cku-80 – ATP-dependent DNA helicase II subunit 2 in Caenorhabditis elegans

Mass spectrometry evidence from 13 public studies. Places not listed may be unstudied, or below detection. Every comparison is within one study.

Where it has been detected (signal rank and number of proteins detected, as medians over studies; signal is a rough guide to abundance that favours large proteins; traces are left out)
whole body: no. 560 of 5100 (3 studies, 540 to 3200)
young adult: no. 2800 of 5400 (1 study)
whole animal: no. 2700 of 5000 (3 studies, 1400 to 3000)
whole organism: no. 2900 of 4800 (4 studies, 2400 to 3300)

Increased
day 6 vs day 0, wild type — insoluble protein aggregates from Caenorhabditis elegans — 2.3x (n=3)
day 15 vs day 1 of adulthood, wild type — whole adult C. elegans worms — 2.5x (n=4)
daf-2(e1370) vs wild type, both at day 15 of adulthood — whole adult C. elegans worms — 4.3x (n=4)
200 µg/mL silica nanoparticles vs water mock control — whole 4-day-old adult Caenorhabditis elegans EG1285 unc-47p::GFP GABAergic reporter worms — 1.6x (n=6)